Title: NCAPG, Non-SMC condensin I complex subunit G in Gallus gallus

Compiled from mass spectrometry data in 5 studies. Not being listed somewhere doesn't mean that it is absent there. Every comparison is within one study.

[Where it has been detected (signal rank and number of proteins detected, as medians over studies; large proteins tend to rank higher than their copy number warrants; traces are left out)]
bursa of Fabricius (Gallus gallus with Reticuloendotheliosis virus) [no. 500 of 5600 (1 study)]
DT40 cells [no. 440 of 4100 (1 study)]
midbrain [no. 870 of 5800 (1 study)]
chondrogenic micromass culture [no. 2000 of 5900 (1 study)]

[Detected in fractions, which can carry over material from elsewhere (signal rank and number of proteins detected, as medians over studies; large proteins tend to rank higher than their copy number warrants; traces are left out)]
cultured cells, chromosome scaffold [no. 22 of 99 (1 study)]
DT40 cells, chromatin [no. 810 of 4200 (1 study)]

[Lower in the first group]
chondrogenic micromass cultures from chicken embryonic limb bud chondroprogenitor cells | day 15 vs day 1 of chondrogenic culture | quantified only in Day 1 (n=3)
chondrogenic micromass cultures from chicken embryonic limb bud chondroprogenitor cells | day 6 vs day 1 of chondrogenic culture | 3.4× (n=3)